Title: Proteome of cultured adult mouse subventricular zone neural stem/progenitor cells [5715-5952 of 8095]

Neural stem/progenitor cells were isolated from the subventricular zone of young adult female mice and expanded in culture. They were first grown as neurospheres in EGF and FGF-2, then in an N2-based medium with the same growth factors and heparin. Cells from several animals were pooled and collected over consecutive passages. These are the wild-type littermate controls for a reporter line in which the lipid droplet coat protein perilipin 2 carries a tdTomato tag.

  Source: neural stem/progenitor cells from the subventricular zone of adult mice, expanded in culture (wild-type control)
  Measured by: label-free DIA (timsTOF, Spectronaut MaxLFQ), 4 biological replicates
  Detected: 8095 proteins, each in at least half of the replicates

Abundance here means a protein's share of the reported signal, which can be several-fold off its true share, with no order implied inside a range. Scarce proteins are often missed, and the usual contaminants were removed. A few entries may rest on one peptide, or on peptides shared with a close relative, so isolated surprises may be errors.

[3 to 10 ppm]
  Abca2
  Actr6
  Adam22
  Adamts4
  Adat3
  Adcy6
  Aebp2
  Ajuba
  Aldh3b1
  Alg1
  Alg10b
  Ap5m1
  Ap5z1
  Arfrp1
  Armcx2
  B1ARW8, Uncharacterized protein C1orf122 homolog
  Bbs2
  Bcap29
  Bloc1s2
  Bloc1s3
  Bpgm
  Btbd9
  Cbx2
  Ccdc77
  Ccdc85c
  Cd36
  Cd9
  Cdc37l1
  Cdc45
  Cdk10
  Cenpb
  Cenpx
  Cep135
  Chchd5
  Chn1
  Chpt1
  Clk4
  Cnih4
  Cnot6l
  Cnrip1
  Coa8
  Cop1
  Crtc1
  Cwf19l2
  Dapk3
  Dcbld2
  Dcp2
  Ddhd2
  Derpc
  Disc1
  Dmac2l
  Dnal4
  Dpy19l3
  Dus1l
  Dusp12
  Dync2i2
  E2f4
  Eef1akmt2
  Elavl3
  Eola1
  Epha2
  Etfrf1
  Evl
  Fam3a
  Fam76a
  Fas
  Fbxo44
  Fbxo7
  Fgfr1op2
  Fhip1b
  Fibp
  Fignl1
  Fkbp14
  Flywch1
  Fmc1
  Fzd3
  Galnt4
  Gatc
  Gcsh
  Gnai1
  GOLGA7B
  Gpatch11
  Gpc2
  Gpn1
  Gpn2
  Gprc5b
  Gria3
  Gria4
  Gskip
  Gtf2h3
  Gzf1
  Helb
  Hmces
  Hscb
  Htra1
  Igf1r
  Iglon5
  Ilrun
  Ins1
  Insr
  Ints12
  Irgm1
  Kat2a
  Katna1
  Kdm1b
  Klhl7
  Lamtor4
  Leng1
  Lifr
  Limd2
  Lratd1
  Lrsam1
  Lyrm2
  Lyrm7
  Mau2
  Mbd1
  Mblac1
  Mcrip2
  Med19
  Med6
  Mex3b
  Mib2
  Mis12
  Mis18bp1
  Mlc1
  Mpnd
  Mrm2
  Mrpl54
  Mrps12
  Mrs2
  Mrtfa
  Mterf4
  Mtg1
  Nagk
  Ncoa3
  Ndst1
  Ndufaf6
  Nek4
  Nfx1
  Nin
  Nme6
  Nr2c1
  Nudt16
  Nufip1
  Oscp1
  Pak1
  Pard6g
  Pcbp3
  Pclaf
  Pex1
  Pex39
  Phldb2
  Phrf1
  Pkig
  Pknox2
  Plekhf1
  Pole4
  Polr3e
  Pomgnt2
  Pomt2
  Ppcs
  Prelid3b
  Prnp
  Pter
  Q8K207, Uncharacterized protein C1orf21 homolog
  Qpctl
  R3hdm2
  Rabac1
  Rabl3
  Rad51c
  Rbm4
  Rce1
  Rftn2
  Rgp1
  Rgs20
  Rhbdd2
  Rnf187
  Rpain
  Rpl39
  Rundc3a
  Rybp
  Samtor
  Saraf
  Sdf2
  Senp6
  Serinc5
  Sesn3
  Setx
  Sgk3
  Slc11a2
  Slc20a2
  Sntb2
  Snx7
  Spryd7
  Spty2d1
  Stard13
  Stard3
  Stk16
  Strada
  Taf9
  Tbc1d10a
  Tcf20
  Tet3
  Thnsl2
  Tipin
  Tmed3
  Tmem109
  Tmem161a
  Tmem168
  Tmem205
  Tmem62
  Tmtc2
  Tonsl
  Trafd1
  Trappc6a
  Trim46
  Trmt11
  Trub2
  Ttc17
  Ttf1
  Txnl4b
  Txnrd3
  Tyw3
  Ubxn4
  Urm1
  Usp42
  Wee1
  Wipf2
  Wls
  Wnt5a
  Wrap53
  Xylb
  Yipf5
  Yipf6
  Zdhhc20
  Zdhhc5
  Zfand3
  Znf106